**RNA-binding protein NOB1 (Nob1), Mus musculus [Q8BW10]**

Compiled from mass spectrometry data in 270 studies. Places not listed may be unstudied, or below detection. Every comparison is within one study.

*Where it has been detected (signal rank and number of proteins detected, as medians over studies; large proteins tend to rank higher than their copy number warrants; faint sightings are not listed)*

* pluripotent stem cells | rank 770 of 7000 (1 study)
* immortalized macrophages | rank 890 of 4900 (1 study)
* MH22a cells | rank 1000 of 6300 (1 study)
* BMA3.1A7 cells | rank 1000 of 5500 (1 study)
* embryonic stem cells | rank 1100 of 5000 (25 studies, middle half 860 to 1600)
* Ba/F3 cells | rank 1100 of 4900 (3 studies, 1000 to 1600)
* B16-F10 cells | rank 1400 of 7400 (1 study)
* Neuro-2a cells | rank 1400 of 6900 (3 studies, 1100 to 2000)
* somites | rank 1500 of 7500 (1 study)
* anterior presomitic mesoderm | rank 1500 of 7500 (1 study)
* CGR8 cells | rank 1300 of 6000 (1 study)
* LM3 cells | rank 1300 of 5800 (1 study)
* hepatoma cells | rank 1600 of 8600 (1 study)
* induced regulatory T cells | rank 1100 of 3800 (1 study)
* intestinal crypts | rank 1100 of 4100 (1 study)
* embryo | rank 1300 of 5700 (1 study)
* posterior presomitic mesoderm | rank 1500 of 7400 (1 study)
* retinal progenitor cells | rank 1200 of 4700 (1 study)
* CD8+ T cells | rank 1600 of 6700 (12 studies, middle half 1400 to 2700)
* BV-2 cells | rank 1500 of 6000 (5 studies, 1100 to 1800)
* activated CD4+ T cells | rank 1300 of 4600 (2 studies, 1300 to 1400)
* gastruloids | rank 1400 of 5000 (1 study)
* head | rank 1500 of 5800 (1 study)
* neuroblastoma tumor | rank 1800 of 8200 (2 studies, 1500 to 2200)
* lymph node T cells | rank 1800 of 7000 (1 study)
* RAW264.7 cells | rank 1600 of 5300 (3 studies, 1500 to 2100)
* neural stem cells | rank 1700 of 6000 (2 studies, 1500 to 1900)
* pre-B cells | rank 1200 of 3100 (1 study)
* activated B cells | rank 2000 of 7800 (2 studies, 1300 to 2600)
* Pfa1 cells | rank 1400 of 4100 (1 study)
* embryonic fibroblasts | rank 1800 of 6400 (18 studies, middle half 1600 to 2400)
* J774A.1 cells | rank 1800 of 5900 (1 study)
* immortalized bone marrow-derived macrophages | rank 1500 of 4400 (5 studies, 740 to 1700)
* MPC3 cells | rank 1200 of 2500 (1 study)
* T-cell blasts | rank 1600 of 4100 (1 study)
* LLC cells | rank 1800 of 5500 (1 study)
* preCFU-E bone marrow progenitors | rank 1600 of 4400 (1 study)
* Pfa1 embryonic fibroblasts | rank 1100 of 1900 (1 study)
* NIH-3T3 cells | rank 1700 of 4900 (7 studies, 960 to 2700)
* hematopoietic progenitor cells | rank 2000 of 6600 (1 study)
* small cell lung cancer cells | rank 1900 of 5700 (1 study)
* RAW264.7 cells (Mus musculus with Streptococcus suis) | rank 1300 of 2800 (1 study)
* mammary tumor cells | rank 1300 of 2700 (1 study)
* tenocytes | rank 2000 of 6200 (1 study)
* IMG microglial cells | rank 2300 of 7700 (2 studies, 2000 to 2600)
* CLU177 cells | rank 1700 of 4100 (1 study)
* T cells | rank 2300 of 6800 (2 studies, 1700 to 2900)
* blood progenitor cells | rank 2500 of 8300 (1 study)
* AML12 cells | rank 2100 of 5600 (2 studies, 1800 to 2400)
* naive CD4+ T cells | rank 1900 of 4500 (1 study)
* bone marrow inflammatory monocytes | rank 2400 of 6700 (1 study)
* primary myoblasts | rank 2200 of 6000 (1 study)
* E0771 cells | rank 2200 of 6000 (1 study)
* MEF cells | rank 2100 of 5100 (1 study)
* preMegE bone marrow progenitors | rank 1900 of 4200 (1 study)
* muscle stem cells | rank 2400 of 6900 (1 study)
* CD4+ T cells | rank 2500 of 7100 (6 studies, 1800 to 4100)
* cytotoxic T cells | rank 2400 of 6600 (5 studies, 1400 to 2800)
* C2C12 cells | rank 2400 of 6100 (2 studies, 2000 to 2700)
* Th2 cells | rank 2600 of 7200 (2 studies, 1500 to 3600)
* lung tumor-derived cells | rank 1400 of 2000 (1 study)
* Hepa 1-6 cells | rank 2400 of 6100 (2 studies, 2000 to 2900)
* colon (Mus musculus with Citrobacter rodentium) | rank 2200 of 4700 (1 study)
* pancreatic cancer organoids | rank 2300 of 5100 (1 study)
* pancreas | rank 2800 of 7400 (2 studies, 1700 to 3800)
* B16 cells | rank 2400 of 5600 (1 study)
* lung adenocarcinoma cells | rank 2400 of 5500 (1 study)
* muscle satellite cells | rank 1700 of 2700 (1 study)
* tail tendon | rank 1600 of 2300 (1 study)
* blastocyst | rank 2200 of 4400 (3 studies, 1700 to 2600)
* spermatogonia | rank 2600 of 5900 (2 studies, 1600 to 3600)
* colon | rank 3200 of 9400 (2 studies, 2400 to 4100)
* naive CD8+ T cells | rank 2300 of 4700 (2 studies, 2200 to 2500)
* Th17 cells | rank 2300 of 4600 (2 studies, 1900 to 2700)
* embryonic cerebral cortex | rank 2700 of 6200 (2 studies)
* N9 microglia | rank 2800 of 6300 (1 study)
* Hoxb8 progenitor cells | rank 2500 of 4800 (1 study)
* MutuDC cells | rank 2900 of 6400 (1 study)
* bone marrow | rank 3200 of 7600 (2 studies)
* neocortex | rank 2600 of 5100 (1 study)
* small intestine epithelium | rank 2600 of 4900 (1 study)
* activated splenocytes | rank 2700 of 5000 (1 study)
* NSC-34 cells | rank 3100 of 6300 (1 study)
* paw skin | rank 3200 of 6900 (2 studies, 2800 to 3700)
* spinal cord neural stem cells | rank 2900 of 5400 (1 study)
* spleen | rank 3500 of 7900 (6 studies, 2400 to 4700)
* intestinal organoids | rank 2600 of 4600 (1 study)
* natural killer cells | rank 2600 of 4600 (2 studies, 2300 to 3000)
* Paneth cells (Mus musculus with Salmonella enterica) | rank 2700 of 4600 (1 study)
* bone marrow pro/pre-B cells | rank 2500 of 4200 (1 study)
* primary neurons | rank 3800 of 9200 (1 study)
* AML cells | rank 3000 of 5600 (1 study)
* mast cells | rank 3300 of 6600 (1 study)
* cortical astrocytes | rank 3300 of 6500 (1 study)
* ileum | rank 3200 of 6100 (1 study)
* mIMCD-3 cells | rank 2800 of 4700 (1 study)
* Paneth cells | rank 2800 of 4600 (1 study)
* fetal liver HSPCs | rank 2600 of 3800 (1 study)
* femur | rank 3400 of 6200 (1 study)
* cancer-associated fibroblasts | rank 3200 of 5500 (1 study)
* spinal cord stem cell cultures | rank 3000 of 4900 (1 study)
* γδT17 cells | rank 3400 of 6100 (1 study)
* B cells | rank 3600 of 7000 (2 studies, 3400 to 3900)
* round spermatids | rank 3700 of 7000 (1 study)
* spermatocytes | rank 3700 of 7000 (1 study)
* bone marrow-derived macrophages | rank 3500 of 6300 (6 studies, 2900 to 4500)
* lung fibroblasts | rank 3800 of 7100 (1 study)
* liver | rank 3600 of 6400 (15 studies, middle half 2800 to 5000)
* ovary | rank 3800 of 6900 (2 studies, 3400 to 4100)
* kidney | rank 4100 of 7900 (5 studies, 2700 to 5400)
* hepatocytes | rank 4100 of 7700 (2 studies, 3200 to 4900)
* pericytes | rank 3300 of 5000 (1 study)
* colon epithelial cells | rank 3900 of 6800 (3 studies, 1800 to 4600)
* brain | rank 4600 of 9400 (3 studies, 4400 to 6100)
* fibroblasts | rank 3800 of 6400 (2 studies, 3000 to 4500)
* thymus | rank 4200 of 7900 (2 studies, 3600 to 4900)
* soleus muscle | rank 3300 of 4800 (1 study)
* iKras PDAC cells | rank 3400 of 5100 (1 study)
* glomerulus | rank 3800 of 6200 (2 studies, 3500 to 4000)
* pancreatic cancer cells | rank 4100 of 7100 (1 study)
* pancreatic epithelial cells | rank 3600 of 5400 (1 study)
* forearm bone | rank 3900 of 6400 (1 study)
* cultured microglia | rank 4100 of 7000 (1 study)
* kidney tubules | rank 4000 of 6600 (1 study)
* cortical neurons | rank 4200 of 6900 (3 studies, 2400 to 5600)
* distal colon | rank 3900 of 6000 (1 study)
* proximal colon | rank 4000 of 5900 (1 study)
* intestinal epithelial cells | rank 4400 of 7300 (1 study)
* bEnd.3 cells | rank 3900 of 5600 (1 study)
* diaphragm | rank 4100 of 6100 (1 study)
* heart | rank 4100 of 6000 (3 studies, 2800 to 4800)
* ML-1 cells | rank 4400 of 7000 (1 study)
* stomach | rank 5100 of 8000 (2 studies, 4900 to 5300)
* cerebellum | rank 4700 of 6900 (1 study)
* testis | rank 5500 of 8600 (3 studies, 3800 to 5700)
* intestine | rank 5500 of 8000 (1 study)
* lung | rank 5800 of 8400 (3 studies, 3700 to 6000)
* subcutaneous adipose tissue | rank 6100 of 8700 (1 study)

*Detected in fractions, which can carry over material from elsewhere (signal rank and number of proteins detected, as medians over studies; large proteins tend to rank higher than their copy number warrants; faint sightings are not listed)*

* GT1-7 cells, light organelle pellet | rank 150 of 3500 (1 study)
* GT1-7 cells, mitochondria | rank 300 of 3400 (1 study)
* embryonic stem cells, ribosome-associated proteins | rank 160 of 730 (1 study)
* embryonic stem cells, ribosome pellet | rank 200 of 730 (1 study)
* J774 macrophages, light membranes | rank 450 of 3100 (1 study)
* stem cells, chromatin | rank 580 of 4300 (1 study)
* embryonic stem cells, mitotic chromosomes | rank 570 of 3100 (1 study)
* embryonic stem cells, chromatin | rank 780 of 3500 (2 studies, 700 to 850)
* bone marrow-derived dendritic cells, phagosomes | rank 620 of 2300 (1 study)
* pluripotent stem cells, chromatin | rank 1200 of 5600 (1 study)
* T-cell blasts, exosomes | rank 1000 of 3500 (1 study)
* bone marrow, cytoplasm | rank 1900 of 8000 (1 study)
* C2C12 cells, cytoplasm | rank 1900 of 6900 (1 study)
* embryonic stem cells, nucleus | rank 1900 of 6700 (1 study)

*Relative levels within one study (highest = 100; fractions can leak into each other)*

* blastocyst 100, morula 70, 8-cell embryo 67, 4-cell embryo 35, down to late 2-cell embryo 25
* BV-2 cells 100, cultured microglia 18, microglia 1

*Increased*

* 8-cell embryo vs 4-cell embryo — mouse oocytes and preimplantation embryos — 1.9x (n=3)
* LPS + IL-4 stimulation vs naive — primary B cells from mouse lymph nodes, activated in culture — 10x (n=3)
* activated vs naive — primary B cells from mouse lymph nodes — 4.6x (n=3)
* LPS and IL-4 (24 h) vs naive — CD19+ B cells sorted from lymph nodes of adult C57BL/6 mice — 3.4x (n=3)
* TLR9 ligand added vs none, in Rock1 knockout B cells stimulated with anti-IgM and anti-CD40 — splenic CD23+ B cells from mice, purified and stimulated in vitro — 1.3x (n=4)
* anti-CD40 (40 h) vs naive — B cells purified from lymph nodes of adult C57BL/6 mice — 1.8x (n=3)
* anti-CD40 + IL-4 (40 h) vs naive — B cells purified from lymph nodes of adult C57BL/6 mice — 2.5x (n=3)
* anti-IgM (40 h) vs naive — B cells purified from lymph nodes of adult C57BL/6 mice — 3.4x (n=3)
* anti-IgM + anti-CD40 (40 h) vs naive — B cells purified from lymph nodes of adult C57BL/6 mice — 3.7x (n=3); this study has 2 more such comparisons
* blastocyst vs full-grown oocyte — blastocysts from C57BL/6J female x PWK/PhJ male mice, cultured in vitro from 8-cell embryos vs full-grown oocytes of C57BL/6J female mice — quantified only in Blastocyst (n=2)
* leukemia with heterozygous mutant IL7R vs control pro/pre-B cells — sorted CD45-intermediate B220-intermediate IgM-negative pro- and pre-B cell precursors from bone marrow of mice — 1.6x (n=3)
* sorafenib vs DMSO — C2C12 mouse myotubes — 1.6x (n=3)
* CD3/CD28 activation for 24 h vs non-stimulated, empty vector — primary CD4+ T cells from mice transduced with an empty vector — 2x (n=4)
* CD3/CD28 activation for 48 h vs non-stimulated, empty vector — primary CD4+ T cells from mice transduced with an empty vector — 2.4x (n=4)
* CD3/CD28 stimulation for 48 h vs not stimulated, Foxk1 knockout — CD8+ T cells from wild-type mice — 3x (n=4)
* DSS colitis day 80 vs healthy — decellularized extracellular matrix of colon from mice — 2.8x (n=5)
* wild-type C. rodentium-attached cells (6 dpi) vs uninfected — EpCAM+ colonic epithelial cells sorted from distal colon of C57BL/6 mice — 1.5x (n=3)
* CRM12 C. rodentium-attached cells (6 dpi) vs uninfected — EpCAM+ colonic epithelial cells sorted from distal colon of C57BL/6 mice — 1.5x (n=3)
* Beng50 vs untreated, wild-type cells — cultured mouse cells with wild-type ZNG1 — 1.5x (n=4)
* Hpb infection (day 14) vs naive, in mast cell ST2 cKO mice — duodenum of adult MCPT5Cre x ST2f/f mast cell ST2 conditional knockout mice — 2x (n=4)
* day 3 vs day 0 of reprogramming, wild-type — mouse embryonic fibroblasts and early iPSC colonies during reprogramming with Yamanaka factors — 1.9x (n=3)
* day 3 vs day 0 of reprogramming, CYLD-deficient — mouse embryonic fibroblasts and early iPSC colonies during reprogramming with Yamanaka factors — 1.9x (n=3)
* 48 h of epiblast-like cell induction vs untreated — mouse embryonic stem cells (E14TG2a) differentiated towards epiblast-like cells — 1.8x (n=4)
* 72 h of epiblast-like cell induction vs untreated — mouse embryonic stem cells (E14TG2a) differentiated towards epiblast-like cells — 1.7x (n=4)
* RAPIDASH eluate vs sucrose cushion pellet — ribosome-associated proteins enriched by RAPIDASH from mouse E14 embryonic stem cells vs ribosome-containing sucrose cushion pellet from mouse E14 embryonic stem cells — 1.6x (n=3)
* medium from Atg7 knockout adipocytes vs medium from wild type adipocytes, both on high-fat diet — medium conditioned for 24 h by gonadal white adipose tissue adipocytes from high-fat-diet-fed mice — 2.4x (n=4)
* heterozygous Chchd10 mutant knock-in vs wild type — heart tissue of mice — 1.7x (n=4)
* wild-type Citrobacter rodentium infection vs uninfected — intestinal epithelial cells isolated from the colon of mice — 1.8x (n=2)
* ischemia-reperfusion injury vs sham, both on control diet — kidney of male mice — 1.6x (n=3)
* late 2-cell embryo vs late 1-cell embryo — mouse oocytes and preimplantation embryos — quantified only in late 2-cell (n=3)
* liver-specific Lonp1 knockout vs wild type — liver of mice — 2.1x (n=3)
* osmotic stress (sucrose 450 mosm/L, 24 h) vs control medium, both mock transfected — mouse embryonic fibroblast (MEF) cells — 1.7x (n=5)
* Ndufs4 knockout vs non-targeting control — allograft tumors of mouse melanoma cells grown in C57BL/6 mice — 1.4x (n=4)
* 24 h activation with anti-CD3/CD28 vs resting, young mice — naive CD4+ T cells purified from spleens of mice — 5.5x (n=3)
* valinomycin vs vehicle — mouse NIH-3T3 fibroblasts — 1.5x (n=3)
* zygotene vs leptotene spermatocytes — sorted male germ cells from mouse testis — 1.6x (n=3)

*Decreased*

* Myc knockout vs control — splenic follicular B cells from mice, sorted and activated in culture with anti-IgM and IL-4 for 24 h — 2.1x (n=3)
* rapamycin vs no rapamycin, both with anti-IgM + anti-CD40 + IL-4 — primary B cells from mouse lymph nodes, activated in culture — 1.5x (n=3)
* quizartinib (24 h) vs untreated — mouse Ba/F3 cells expressing FLT3-ITD with the insertion in the juxtamembrane domain — 2x (n=4)
* quizartinib (24 h) vs untreated — mouse Ba/F3 cells expressing FLT3-ITD with the insertion in the tyrosine kinase domain — 1.5x (n=4)
* ZNG1 mutant vs wild type, both with Beng50 — cultured mouse cells with mutant ZNG1 vs cultured mouse cells with wild-type ZNG1 — 2.2x (n=4)
* CYLD-deficient vs wild-type, day 3 of reprogramming — mouse embryonic fibroblasts and early iPSC colonies during reprogramming with Yamanaka factors — 1.8x (n=3)
* mTOR inhibitor (24 h) vs untreated — mouse E14 embryonic stem cells — 1.7x (n=3)
* Lsd1 knockout vs wild type — mouse CCE embryonic stem cells — 1.3x (n=4)
* day 4 neutrophils vs day 0 progenitors, control cells — neutrophils differentiated from mouse Hoxb8 cells for 4 days vs mouse Hoxb8 cell-derived progenitors, before differentiation — quantified only in d0 control (n=3)
* differentiated enterocyte-like state (Wnt inhibition with IWP-2) vs crypt-like state (Wnt stimulation with CHIR99021) — mini-gut organoids grown from mouse Lgr5+ intestinal stem cells in Matrigel — 2.6x (n=3)
* differentiated (Wnt inhibition, IWP-2) vs crypt-like (Wnt stimulation, CHIR99021) — mini-gut organoids grown in Matrigel from mouse Lgr5+ intestinal stem cells — 2.6x (n=3)
* LPS (100 ng/ml, 24 h) vs untrained — macrophages differentiated in culture from mouse Hoxb8 progenitors with M-CSF — 1.9x (n=4)
* poly(I:C) (10 µg/ml, 24 h) vs untrained — macrophages differentiated in culture from mouse Hoxb8 progenitors with M-CSF — 2.3x (n=4)
* tirapazamine-resistant subline (kept in 5 µM tirapazamine) vs parental line — mouse MH22a hepatoma cells — 1.6x (n=3)
* valinomycin with oleic acid vs valinomycin alone — mouse NIH-3T3 fibroblasts — 1.8x (n=3)
* postnatal day 15 vs day 10 — oocytes isolated from mouse ovaries — quantified only in P10 (n=6)
* ERK inhibitor (24 h) vs DMSO — primary myoblasts isolated from mouse gastrocnemius muscle and expanded in culture — 2.6x (n=3)
* 4 weeks vs 1 week of age — spleen of C57BL/6J mice — 1.8x (n=10)

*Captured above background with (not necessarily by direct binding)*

* TUBA4A pull-down vs GFP alone — affinity pull-downs from cultured mouse cells — 2.7x (n=8)
* ATG7(2) pull-down vs empty vector pull-down — anti-FLAG pull-downs from Atg7 knockout mouse embryonic fibroblasts — 2.1x (n=3)
* KLF5 antibody pull-down vs IgG control — anti-KLF5 and control IgG immunoprecipitations from mouse E14 embryonic stem cells — 5x (n=3)
* PSD95-TurboID in stratum oriens vs control TurboID — biotinylated proteins captured from hippocampal CA1 of mice — 2.5x (n=4)
* KLF5 antibody pull-down vs IgG control — anti-KLF5 and control IgG immunoprecipitations from mouse trophoblast stem cells — quantified only in TSC KLF5 (n=3)

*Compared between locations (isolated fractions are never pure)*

* kidney vs brain — Mus musculus — 1.4x higher (n=2)
* kidney vs liver, ZT7 — Mus musculus nuclear extract — 1.5x lower (n=3)
* liver vs brain — Mus musculus — 1.6x higher (n=2)
* lung vs liver, ZT7 — Mus musculus nuclear extract — 2.3x lower (n=3)
* nucleus vs cytosol — mouse neural stem cells — 1.5x lower (n=4)
* TIS vs parental cell lysate — Mus musculus T-cell blasts — 2x higher (n=3)
* exosomes vs parental cell lysate — Mus musculus T-cell blasts — 3x lower (n=3)
* exosomes vs parental cell lysate — Mus musculus T-cell blasts — 2.1x higher (n=3)

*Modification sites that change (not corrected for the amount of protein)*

* S362 phosphorylation (Q8BW10): etoposide (0.5 µM, 4 h) vs untreated — mouse embryonic stem cells grown in SILAC medium — 2.9x higher (n=2)